== Bos taurus PTPA (Serine/threonine-protein phosphatase 2A activator) ==

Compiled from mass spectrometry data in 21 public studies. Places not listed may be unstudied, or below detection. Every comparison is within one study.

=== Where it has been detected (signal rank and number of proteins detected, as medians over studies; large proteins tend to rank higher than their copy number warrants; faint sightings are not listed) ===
- submandibular gland  #300 of 3100 (1 study)
- vitreous humor  #280 of 1200 (1 study)
- oocytes  #360 of 840 (1 study)
- granulosa cells  #820 of 4100 (1 study)
- anterior pituitary  #890 of 3800 (1 study)
- embryo  #630 of 1700 (1 study)
- rumen epithelium  #870 of 3000 (1 study)
- sperm  #670 of 1700 (3 studies, 630 to 690)
- arcuate nucleus  #1100 of 4300 (1 study)
- kidney  #1400 of 5200 (1 study)
- endometrial epithelial cells  #850 of 1700 (1 study)
- cerebral cortex  #780 of 1200 (1 study)
- MDBK cells  #1300 of 3100 (1 study)
- myoblasts  #1700 of 4800 (1 study)
- MDBK cells (Bos taurus with Caprine alphaherpesvirus 1)  #1400 of 3100 (1 study)
- corpus luteum  #1200 of 1700 (1 study)
- blastocyst  #1400 of 2300 (1 study)
- testis  #2800 of 4400 (1 study)

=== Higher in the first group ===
- pregnancy month >7 vs month 1-2 — corpus luteum of German Fleckvieh dairy cows — 1.6x (n=8)

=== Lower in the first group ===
- heat inactivation after EV depletion vs no heat inactivation — small extracellular vesicles isolated by ultracentrifugation from foetal bovine serum — 1.5x (n=3)
- heat inactivation after EV depletion vs heat inactivation before EV depletion — small extracellular vesicles isolated by ultracentrifugation from foetal bovine serum — 1.5x (n=3)

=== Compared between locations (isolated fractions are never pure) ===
- outer cortex region 1 vs outer cortex region 2 — soluble fraction of lens cortex fiber cells from bovine lenses — 1.5x lower (n=4)